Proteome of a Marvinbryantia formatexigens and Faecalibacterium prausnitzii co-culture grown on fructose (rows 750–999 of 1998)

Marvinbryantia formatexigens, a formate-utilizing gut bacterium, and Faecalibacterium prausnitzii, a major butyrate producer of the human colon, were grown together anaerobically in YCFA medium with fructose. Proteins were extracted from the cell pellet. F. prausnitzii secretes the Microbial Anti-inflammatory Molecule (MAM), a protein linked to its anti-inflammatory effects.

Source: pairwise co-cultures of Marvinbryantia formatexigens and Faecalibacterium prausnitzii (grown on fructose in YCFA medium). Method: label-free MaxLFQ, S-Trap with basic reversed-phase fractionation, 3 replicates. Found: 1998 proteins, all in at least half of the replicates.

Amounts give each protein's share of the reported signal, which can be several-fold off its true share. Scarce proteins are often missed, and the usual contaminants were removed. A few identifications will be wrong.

EET59392.1 (LPXTG-motif cell wall anchor domain protein) from Marvinbryantia formatexigens: 0.016%; EET62838.1 (ABC transporter, solute-binding protein) from Marvinbryantia formatexigens: 0.016%; EET62362.1 (GTP-sensing transcriptional pleiotropic repressor CodY) from Marvinbryantia formatexigens: 0.016%; WP_005931883.1 (NADH:flavin oxidoreductase) from Faecalibacterium prausnitzii: 0.016%; WP_005934198.1 (arginine repressor ArgR) from Faecalibacterium prausnitzii: 0.016%; EET59612.1 (phosphopentomutase) from Marvinbryantia formatexigens: 0.016%; WP_005936545.1 (hypothetical protein) from Faecalibacterium prausnitzii: 0.016%; WP_005932353.1 (rod shape-determining protein) from Faecalibacterium prausnitzii: 0.016%; EET62620.1 (alpha amylase, catalytic domain protein) from Marvinbryantia formatexigens: 0.016%; WP_005934709.1 (4-alpha-glucanotransferase) from Faecalibacterium prausnitzii: 0.016%; WP_035393512.1 (C40 family peptidase) from Faecalibacterium prausnitzii: 0.016%; WP_005934693.1 (DUF1015 domain-containing protein) from Faecalibacterium prausnitzii: 0.016%; WP_005934239.1 (sugar phosphate isomerase/epimerase) from Faecalibacterium prausnitzii: 0.016%; WP_005932816.1 (ABC transporter ATP-binding protein) from Faecalibacterium prausnitzii: 0.016%; EET61011.1 (dihydroxy-acid dehydratase) from Marvinbryantia formatexigens: 0.016%; EET60647.1 (cell envelope-like function transcriptional attenuator common domain protein) from Marvinbryantia formatexigens: 0.015%; EET61754.1 (glucosamine-6-phosphate deaminase) from Marvinbryantia formatexigens: 0.015%; EET58256.1 (glucose-1-phosphate adenylyltransferase, GlgD subunit) from Marvinbryantia formatexigens: 0.015%.
WP_005932019.1 (hypothetical protein) from Faecalibacterium prausnitzii: 0.015%; EET58624.1 (putative transcription termination factor NusA) from Marvinbryantia formatexigens: 0.015%; EET60862.1 (hypothetical protein BRYFOR_07325) from Marvinbryantia formatexigens: 0.015%; EET60661.1 (dTDP-4-dehydrorhamnose reductase) from Marvinbryantia formatexigens: 0.015%; WP_035393272.1 (flagellar protein FliT) from Faecalibacterium prausnitzii: 0.015%; EET58815.1 (ABC transporter, ATP-binding protein) from Marvinbryantia formatexigens: 0.015%; EET61827.1 (adenylosuccinate lyase) from Marvinbryantia formatexigens: 0.015%; WP_005930495.1 (galactokinase) from Faecalibacterium prausnitzii: 0.015%; EET59314.1 (homoserine dehydrogenase) from Marvinbryantia formatexigens: 0.015%; EET60175.1 (hypothetical protein BRYFOR_07735) from Marvinbryantia formatexigens: 0.015%; WP_005932761.1 (molybdopterin-dependent oxidoreductase) from Faecalibacterium prausnitzii: 0.015%; WP_005934937.1 (redox-sensing transcriptional repressor Rex) from Faecalibacterium prausnitzii: 0.015%; WP_035395013.1 (UDP-N-acetylglucosamine 1-carboxyvinyltransferase) from Faecalibacterium prausnitzii: 0.015%; WP_005929448.1 (hypothetical protein) from Faecalibacterium prausnitzii: 0.015%; WP_005933531.1 (hypothetical protein) from Faecalibacterium prausnitzii: 0.015%; EET58392.1 (4Fe-4S binding domain protein) from Marvinbryantia formatexigens: 0.015%; EET62603.1 (ATP synthase F0, B subunit) from Marvinbryantia formatexigens: 0.015%; EET58810.1 (carbamoyl-phosphate synthase, small subunit) from Marvinbryantia formatexigens: 0.015%.
WP_005928470.1 (FAD-dependent oxidoreductase) from Faecalibacterium prausnitzii: 0.015%; EET58651.1 (sugar-binding domain protein) from Marvinbryantia formatexigens: 0.015%; EET61710.1 (ribosomal protein L32) from Marvinbryantia formatexigens: 0.015%, found in 2 of 3; WP_005929018.1 (galactose mutarotase) from Faecalibacterium prausnitzii: 0.015%; EET62917.1 (ribose-phosphate diphosphokinase) from Marvinbryantia formatexigens: 0.015%; WP_005936124.1 (DEAD/DEAH box helicase) from Faecalibacterium prausnitzii: 0.015%; EET60075.1 (ROK family protein) from Marvinbryantia formatexigens: 0.015%; WP_005928840.1 (sugar transporter) from Faecalibacterium prausnitzii: 0.015%; WP_005934840.1 (hypothetical protein) from Faecalibacterium prausnitzii: 0.015%; EET59790.1 (putative L-ribulose-5-phosphate 4-epimerase) from Marvinbryantia formatexigens: 0.015%; EET58457.1 (histidinol dehydrogenase) from Marvinbryantia formatexigens: 0.015%; WP_005934470.1 (MBL fold metallo-hydrolase) from Faecalibacterium prausnitzii: 0.015%; WP_005935208.1 (23S rRNA (guanosine(2251)-2'-O)-methyltransferase RlmB) from Faecalibacterium prausnitzii: 0.015%; EET58554.1 (GTP cyclohydrolase I) from Marvinbryantia formatexigens: 0.014%; WP_035393574.1 (phosphate ABC transporter substrate-binding protein) from Faecalibacterium prausnitzii: 0.014%; EET62908.1 (PT repeat protein) from Marvinbryantia formatexigens: 0.014%, found in 2 of 3; EET62660.1 (Alpha-L-arabinofuranosidase domain protein) from Marvinbryantia formatexigens: 0.014%; EET59893.1 (phosphoribosylformylglycinamidine cyclo-ligase) from Marvinbryantia formatexigens: 0.014%.
WP_005934318.1 (HPr(Ser) kinase/phosphatase) from Faecalibacterium prausnitzii: 0.014%; EET62234.1 (hypothetical protein BRYFOR_05898) from Marvinbryantia formatexigens: 0.014%; WP_005930273.1 (ATP synthase F1 subunit delta) from Faecalibacterium prausnitzii: 0.014%; WP_005933947.1 from Faecalibacterium prausnitzii: 0.014%; WP_005928834.1 (sugar transporter) from Faecalibacterium prausnitzii: 0.014%; EET61442.1 (ABC transporter, substrate-binding protein, family 5) from Marvinbryantia formatexigens: 0.014%; EET61111.1 (nicotinate phosphoribosyltransferase) from Marvinbryantia formatexigens: 0.014%; EET62924.1 (glucose-1-phosphate adenylyltransferase) from Marvinbryantia formatexigens: 0.014%; EET59395.1 (3-isopropylmalate dehydratase, large subunit) from Marvinbryantia formatexigens: 0.014%; WP_005932247.1 (ABC transporter permease) from Faecalibacterium prausnitzii: 0.014%; EET59402.1 (EDD domain protein, DegV family) from Marvinbryantia formatexigens: 0.014%; WP_005935151.1 (electron transport complex subunit E) from Faecalibacterium prausnitzii: 0.014%; EET61591.1 (glutamate-5-semialdehyde dehydrogenase) from Marvinbryantia formatexigens: 0.014%; WP_005933505.1 (RICIN domain-containing protein) from Faecalibacterium prausnitzii: 0.014%; WP_005936154.1 (FAD-dependent thymidylate synthase) from Faecalibacterium prausnitzii: 0.014%; EET61048.1 (sporulation protein YtfJ) from Marvinbryantia formatexigens: 0.014%; WP_005932696.1 (methionyl-tRNA formyltransferase) from Faecalibacterium prausnitzii: 0.014%; EET61445.1 (ABC transporter, ATP-binding protein) from Marvinbryantia formatexigens: 0.014%.
WP_005930096.1 (hypothetical protein) from Faecalibacterium prausnitzii: 0.014%; EET60643.1 (RNA polymerase sigma factor RpoD) from Marvinbryantia formatexigens: 0.014%; EET61569.1 (hypothetical protein BRYFOR_06252) from Marvinbryantia formatexigens: 0.014%; WP_005931188.1 (preprotein translocase subunit SecE) from Faecalibacterium prausnitzii: 0.014%; EET58517.1 (tyrosine--tRNA ligase) from Marvinbryantia formatexigens: 0.014%; EET62659.1 (GroES-like protein) from Marvinbryantia formatexigens: 0.014%; EET59384.1 (citrate (Si)-synthase) from Marvinbryantia formatexigens: 0.014%; WP_005936462.1 (Fe-S-containing hydro-lyase) from Faecalibacterium prausnitzii: 0.014%; WP_005932825.1 (nicotinate phosphoribosyltransferase) from Faecalibacterium prausnitzii: 0.014%; EET61026.1 (tryptophan--tRNA ligase) from Marvinbryantia formatexigens: 0.014%; EET61942.1 (histidine--tRNA ligase) from Marvinbryantia formatexigens: 0.014%; EET59513.1 (peptide chain release factor 2) from Marvinbryantia formatexigens: 0.014%; WP_035393789.1 (PH domain-containing protein) from Faecalibacterium prausnitzii: 0.014%; WP_005930062.1 (UDP-N-acetylmuramoyl-tripeptide--D-alanyl-D-alanine ligase) from Faecalibacterium prausnitzii: 0.014%; EET61007.1 (putative CoA-substrate-specific enzyme activase) from Marvinbryantia formatexigens: 0.014%; EET62922.1 (UDP-N-acetylmuramate--L-alanine ligase) from Marvinbryantia formatexigens: 0.013%; WP_005934518.1 (uridine kinase) from Faecalibacterium prausnitzii: 0.013%; WP_005934858.1 (ATP-dependent Clp protease ATP-binding subunit) from Faecalibacterium prausnitzii: 0.013%.
EET62621.1 (glycosyl hydrolase family 32) from Marvinbryantia formatexigens: 0.013%; EET61563.1 (hypothetical protein BRYFOR_06246) from Marvinbryantia formatexigens: 0.013%; EET62059.1 (hypothetical protein BRYFOR_05722) from Marvinbryantia formatexigens: 0.013%; EET58268.1 (aminotransferase, class I/II) from Marvinbryantia formatexigens: 0.013%; WP_005929618.1 (helix-turn-helix transcriptional regulator) from Faecalibacterium prausnitzii: 0.013%; WP_005931309.1 (DegV family protein) from Faecalibacterium prausnitzii: 0.013%; EET58938.1 (hypothetical protein BRYFOR_09044) from Marvinbryantia formatexigens: 0.013%, found in 2 of 3; WP_005930117.1 (Cof-type HAD-IIB family hydrolase) from Faecalibacterium prausnitzii: 0.013%; EET62220.1 (dihydrodipicolinate reductase) from Marvinbryantia formatexigens: 0.013%; WP_005934883.1 (30S ribosomal protein S12 methylthiotransferase RimO) from Faecalibacterium prausnitzii: 0.013%; WP_005934762.1 (type I restriction-modification system subunit M) from Faecalibacterium prausnitzii: 0.013%; WP_005930497.1 (UDP-glucose--hexose-1-phosphate uridylyltransferase) from Faecalibacterium prausnitzii: 0.013%; EET61874.1 (hypothetical protein BRYFOR_06066) from Marvinbryantia formatexigens: 0.013%; WP_005929737.1 (hypothetical protein) from Faecalibacterium prausnitzii: 0.013%; EET59876.1 (orotidine 5'-phosphate decarboxylase) from Marvinbryantia formatexigens: 0.013%; WP_005932603.1 (ribonuclease R) from Faecalibacterium prausnitzii: 0.013%; EET60921.1 (4-phosphoerythronate dehydrogenase) from Marvinbryantia formatexigens: 0.013%; WP_005936465.1 (fumarate hydratase) from Faecalibacterium prausnitzii: 0.013%.
WP_097770603.1 (PDZ domain-containing protein) from Faecalibacterium prausnitzii: 0.013%; WP_005934209.1 (4-hydroxy-tetrahydrodipicolinate reductase) from Faecalibacterium prausnitzii: 0.013%; EET60712.1 (BMC domain protein) from Marvinbryantia formatexigens: 0.013%, found in 2 of 3; WP_035393759.1 (ATP-dependent zinc metalloprotease FtsH) from Faecalibacterium prausnitzii: 0.013%; EET61782.1 (hypothetical protein BRYFOR_05974) from Marvinbryantia formatexigens: 0.013%; EET61444.1 (ABC transporter, ATP-binding protein) from Marvinbryantia formatexigens: 0.013%; WP_005935149.1 (FMN-binding protein) from Faecalibacterium prausnitzii: 0.013%, found in 2 of 3; EET61945.1 (efflux transporter, RND family, MFP subunit) from Marvinbryantia formatexigens: 0.013%; EET61010.1 (3-isopropylmalate dehydrogenase) from Marvinbryantia formatexigens: 0.013%; EET61946.1 (ABC transporter, ATP-binding protein) from Marvinbryantia formatexigens: 0.013%; WP_005930233.1 (membrane dipeptidase) from Faecalibacterium prausnitzii: 0.013%; EET60193.1 (chaperone protein DnaJ) from Marvinbryantia formatexigens: 0.013%; WP_005935454.1 (bifunctional metallophosphatase/5'-nucleotidase) from Faecalibacterium prausnitzii: 0.013%; EET61397.1 (thioredoxin) from Marvinbryantia formatexigens: 0.013%, found in 2 of 3; WP_005933450.1 (zinc-ribbon domain-containing protein) from Faecalibacterium prausnitzii: 0.013%; WP_005935410.1 (hypothetical protein) from Faecalibacterium prausnitzii: 0.013%; WP_035393228.1 (UDP-glucose 4-epimerase GalE) from Faecalibacterium prausnitzii: 0.013%; EET59943.1 (Hsp20/alpha crystallin family protein) from Marvinbryantia formatexigens: 0.013%, found in 2 of 3.
WP_005929599.1 (DUF3048 domain-containing protein) from Faecalibacterium prausnitzii: 0.013%; WP_005930988.1 (Trk system potassium transporter TrkA) from Faecalibacterium prausnitzii: 0.013%; EET62345.1 (cobalt chelatase) from Marvinbryantia formatexigens: 0.013%; EET62619.1 (alpha-galactosidase) from Marvinbryantia formatexigens: 0.013%; EET62881.1 (hypothetical protein BRYFOR_05232) from Marvinbryantia formatexigens: 0.013%; EET62887.1 (arginine--tRNA ligase) from Marvinbryantia formatexigens: 0.013%; EET60214.1 (glutamate N-acetyltransferase/amino-acid acetyltransferase) from Marvinbryantia formatexigens: 0.013%; EET61926.1 (ribosomal protein L35) from Marvinbryantia formatexigens: 0.012%, found in 2 of 3; EET62750.1 (HAD hydrolase, family IA, variant 1) from Marvinbryantia formatexigens: 0.012%; EET59613.1 (pyrimidine-nucleoside phosphorylase) from Marvinbryantia formatexigens: 0.012%; EET58904.1 (S4 domain protein) from Marvinbryantia formatexigens: 0.012%; WP_005932148.1 (peptidase domain-containing ABC transporter) from Faecalibacterium prausnitzii: 0.012%; EET58891.1 (hypothetical protein BRYFOR_09180) from Marvinbryantia formatexigens: 0.012%; EET62926.1 (putative glucose-1-phosphate adenylyltransferase, GlgD subunit) from Marvinbryantia formatexigens: 0.012%; WP_035394439.1 (TlyA family RNA methyltransferase) from Faecalibacterium prausnitzii: 0.012%; EET59689.1 (histidine triad domain protein) from Marvinbryantia formatexigens: 0.012%; EET62455.1 (hypothetical protein BRYFOR_05490) from Marvinbryantia formatexigens: 0.012%; EET58765.1 (pyruvate kinase) from Marvinbryantia formatexigens: 0.012%.
WP_005931163.1 (tRNA (adenosine(37)-N6)-threonylcarbamoyltransferase complex transferase subunit TsaD) from Faecalibacterium prausnitzii: 0.012%; WP_005932291.1 (diaminopimelate epimerase) from Faecalibacterium prausnitzii: 0.012%; WP_099045440.1 (BREX system P-loop protein BrxC) from Faecalibacterium prausnitzii: 0.012%; WP_005932760.1 (2Fe-2S iron-sulfur cluster binding domain-containing protein) from Faecalibacterium prausnitzii: 0.012%; WP_005929193.1 (TrkA family potassium uptake protein) from Faecalibacterium prausnitzii: 0.012%; EET61380.1 (GMP synthase (glutamine-hydrolyzing) domain protein) from Marvinbryantia formatexigens: 0.012%; EET60111.1 (ribosomal protein L29) from Marvinbryantia formatexigens: 0.012%, found in 2 of 3; WP_035394621.1 (molecular chaperone DnaJ) from Faecalibacterium prausnitzii: 0.012%; EET60719.1 (alcohol dehydrogenase, iron-dependent) from Marvinbryantia formatexigens: 0.012%; EET60952.1 (YmdA/YtgF family protein) from Marvinbryantia formatexigens: 0.012%; WP_035394629.1 (LysR family transcriptional regulator) from Faecalibacterium prausnitzii: 0.012%, found in 2 of 3; WP_005932756.1 (purine permease) from Faecalibacterium prausnitzii: 0.012%; WP_005934865.1 (SAM-dependent methyltransferase) from Faecalibacterium prausnitzii: 0.012%; WP_005922676.1 (hypothetical protein) from Faecalibacterium prausnitzii: 0.012%; WP_005935188.1 (ABC transporter ATP-binding protein) from Faecalibacterium prausnitzii: 0.012%; EET62598.1 (ATP synthase F1, epsilon subunit) from Marvinbryantia formatexigens: 0.012%; EET58811.1 (carbamoyl-phosphate synthase, large subunit) from Marvinbryantia formatexigens: 0.012%; EET61436.1 (GHMP kinase, N-terminal domain protein) from Marvinbryantia formatexigens: 0.012%.
EET62892.1 (signal peptidase I) from Marvinbryantia formatexigens: 0.012%; EET58623.1 (ribosome maturation factor RimP family protein) from Marvinbryantia formatexigens: 0.012%; EET58477.1 (putative esterase) from Marvinbryantia formatexigens: 0.012%; EET61937.1 (adenine phosphoribosyltransferase) from Marvinbryantia formatexigens: 0.012%; WP_005931300.1 (zinc dependent phospholipase C family protein) from Faecalibacterium prausnitzii: 0.012%; WP_035394061.1 (sulfurtransferase-like selenium metabolism protein YedF) from Faecalibacterium prausnitzii: 0.012%; EET58930.1 (putative chaperone protein DnaK) from Marvinbryantia formatexigens: 0.012%; WP_005935655.1 (patatin family protein) from Faecalibacterium prausnitzii: 0.012%; WP_005928440.1 (3-dehydroquinate synthase) from Faecalibacterium prausnitzii: 0.012%; EET59600.1 (uracil phosphoribosyltransferase) from Marvinbryantia formatexigens: 0.012%; WP_005934358.1 (TIGR03960 family B12-binding radical SAM protein) from Faecalibacterium prausnitzii: 0.011%; WP_035393589.1 (bifunctional hydroxymethylpyrimidine kinase/phosphomethylpyrimidine kinase) from Faecalibacterium prausnitzii: 0.011%; EET61115.1 (putative endoribonuclease L-PSP) from Marvinbryantia formatexigens: 0.011%; WP_035394994.1 (hypothetical protein) from Faecalibacterium prausnitzii: 0.011%; WP_097770595.1 (amidophosphoribosyltransferase) from Faecalibacterium prausnitzii: 0.011%; EET62308.1 (hypothetical protein BRYFOR_05341) from Marvinbryantia formatexigens: 0.011%; WP_005934385.1 (YlbF family regulator) from Faecalibacterium prausnitzii: 0.011%; WP_005933440.1 (MBL fold metallo-hydrolase) from Faecalibacterium prausnitzii: 0.011%.
WP_005931771.1 (ABC transporter ATP-binding protein) from Faecalibacterium prausnitzii: 0.011%; EET61704.1 (signal recognition particle-docking protein FtsY) from Marvinbryantia formatexigens: 0.011%; WP_005933894.1 (Mrp/NBP35 family ATP-binding protein) from Faecalibacterium prausnitzii: 0.011%; WP_035394028.1 (thioether cross-link-forming SCIFF peptide maturase) from Faecalibacterium prausnitzii: 0.011%; EET59529.1 (SufB/sufD domain protein) from Marvinbryantia formatexigens: 0.011%; EET62560.1 (hypothetical protein BRYFOR_05595) from Marvinbryantia formatexigens: 0.011%; EET62673.1 (beta-ketoacyl-acyl-carrier-protein synthase II) from Marvinbryantia formatexigens: 0.011%; EET60010.1 (peptidase M16C associated, partial) from Marvinbryantia formatexigens: 0.011%; WP_005934625.1 (sugar O-acetyltransferase) from Faecalibacterium prausnitzii: 0.011%; EET59159.1 (D-ala D-ala ligase N-terminal domain protein) from Marvinbryantia formatexigens: 0.011%; EET59559.1 (hypothetical protein BRYFOR_08415) from Marvinbryantia formatexigens: 0.011%; EET61221.1 (ABC transporter, solute-binding protein) from Marvinbryantia formatexigens: 0.011%; WP_005928911.1 (alpha/beta hydrolase) from Faecalibacterium prausnitzii: 0.011%; WP_005929342.1 (sigma-70 family RNA polymerase sigma factor) from Faecalibacterium prausnitzii: 0.011%; WP_005933083.1 (F0F1 ATP synthase subunit alpha) from Faecalibacterium prausnitzii: 0.011%; EET58897.1 (membrane protein insertase, YidC/Oxa1 family) from Marvinbryantia formatexigens: 0.011%; WP_005933392.1 (carbohydrate kinase family protein) from Faecalibacterium prausnitzii: 0.011%; WP_035395062.1 (metal-dependent transcriptional regulator) from Faecalibacterium prausnitzii: 0.011%.
EET59262.1 (cysteine desulfurase NifS) from Marvinbryantia formatexigens: 0.011%; WP_005929188.1 (HAD family hydrolase) from Faecalibacterium prausnitzii: 0.011%; WP_005934856.1 (glycosyltransferase family 2 protein) from Faecalibacterium prausnitzii: 0.011%; WP_005929195.1 (TrkA family potassium uptake protein) from Faecalibacterium prausnitzii: 0.011%; EET62602.1 (ATP synthase F1, delta subunit) from Marvinbryantia formatexigens: 0.011%; EET60071.1 (hypothetical protein BRYFOR_07922) from Marvinbryantia formatexigens: 0.011%; EET58292.1 (aspartate--ammonia ligase) from Marvinbryantia formatexigens: 0.011%; WP_005934946.1 (glycoside hydrolase family 28 protein) from Faecalibacterium prausnitzii: 0.011%; WP_005935200.1 (folate family ECF transporter S component) from Faecalibacterium prausnitzii: 0.011%, found in 2 of 3; WP_005928891.1 (Metal-dependent protein hydrolase) from Faecalibacterium prausnitzii: 0.011%; WP_005932117.1 (class I SAM-dependent RNA methyltransferase) from Faecalibacterium prausnitzii: 0.011%; EET62894.1 (propanediol utilization protein PduL) from Marvinbryantia formatexigens: 0.011%; EET61596.1 (hypothetical protein BRYFOR_06279) from Marvinbryantia formatexigens: 0.011%; WP_005932961.1 (carbohydrate ABC transporter substrate-binding protein) from Faecalibacterium prausnitzii: 0.011%; EET60915.1 (ABC transporter, ATP-binding protein) from Marvinbryantia formatexigens: 0.011%; WP_005934708.1 (diguanylate cyclase) from Faecalibacterium prausnitzii: 0.011%; EET61753.1 (N-acetylglucosamine-6-phosphate deacetylase) from Marvinbryantia formatexigens: 0.011%; EET58109.1 (glutamine-fructose-6-phosphate transaminase (isomerizing)) from Marvinbryantia formatexigens: 0.011%.
WP_005934949.1 (hypothetical protein) from Faecalibacterium prausnitzii: 0.011%; EET61028.1 (cysteine synthase A) from Marvinbryantia formatexigens: 0.011%; WP_005930048.1 (UDP-N-acetylmuramoyl-L-alanyl-D-glutamate--2,6-diaminopimelate ligase) from Faecalibacterium prausnitzii: 0.011%; EET58273.1 (ABC transporter, solute-binding protein) from Marvinbryantia formatexigens: 0.011%; WP_005934719.1 (RpiB/LacA/LacB family sugar-phosphate isomerase) from Faecalibacterium prausnitzii: 0.011%; WP_035393747.1 (16S rRNA processing protein RimM) from Faecalibacterium prausnitzii: 0.011%; EET58394.1 (asparagine--tRNA ligase) from Marvinbryantia formatexigens: 0.011%; WP_099357186.1 (lipase) from Faecalibacterium prausnitzii: 0.011%; WP_005932642.1 (esterase family protein) from Faecalibacterium prausnitzii: 0.011%; WP_005928713.1 (patatin-like phospholipase family protein) from Faecalibacterium prausnitzii: 0.011%; WP_005929006.1 (ferrous iron transport protein B) from Faecalibacterium prausnitzii: 0.01%; WP_005934487.1 (class I SAM-dependent rRNA methyltransferase) from Faecalibacterium prausnitzii: 0.01%; WP_099357316.1 (UDP-galactopyranose mutase) from Faecalibacterium prausnitzii: 0.01%; WP_005935071.1 (Bro-N domain-containing protein) from Faecalibacterium prausnitzii: 0.01%; WP_035393223.1 (L-serine ammonia-lyase, iron-sulfur-dependent, subunit alpha) from Faecalibacterium prausnitzii: 0.01%; WP_005929222.1 (AAA family ATPase) from Faecalibacterium prausnitzii: 0.01%; EET60545.1 (hypothetical protein BRYFOR_07362) from Marvinbryantia formatexigens: 0.01%; EET61019.1 (glutamate--tRNA ligase) from Marvinbryantia formatexigens: 0.01%.
WP_005934863.1 (energy-coupling factor transporter ATPase) from Faecalibacterium prausnitzii: 0.01%; WP_005932267.1 (NAD-dependent protein deacylase) from Faecalibacterium prausnitzii: 0.01%; WP_035394822.1 (InlB B-repeat-containing protein) from Faecalibacterium prausnitzii: 0.01%; WP_035394323.1 (4-alpha-glucanotransferase) from Faecalibacterium prausnitzii: 0.01%; EET59512.1 (hypothetical protein BRYFOR_08604) from Marvinbryantia formatexigens: 0.01%; WP_035393693.1 (peptidase M16) from Faecalibacterium prausnitzii: 0.01%; EET62201.1 (GTP-binding protein TypA) from Marvinbryantia formatexigens: 0.01%; EET60820.1 (xylulokinase) from Marvinbryantia formatexigens: 0.01%; EET61446.1 (ABC transporter, permease protein) from Marvinbryantia formatexigens: 0.01%; WP_005934594.1 (DUF262 domain-containing protein) from Faecalibacterium prausnitzii: 0.01%; WP_005930075.1 (hypothetical protein) from Faecalibacterium prausnitzii: 0.01%; EET62322.1 (peptide chain release factor 1) from Marvinbryantia formatexigens: 0.01%; EET58802.1 (UMP kinase) from Marvinbryantia formatexigens: 0.01%; EET59705.1 (hypothetical protein BRYFOR_08321) from Marvinbryantia formatexigens: 0.01%; EET62350.1 (porphobilinogen synthase) from Marvinbryantia formatexigens: 0.01%; EET59847.1 (LL-diaminopimelate aminotransferase) from Marvinbryantia formatexigens: 0.01%.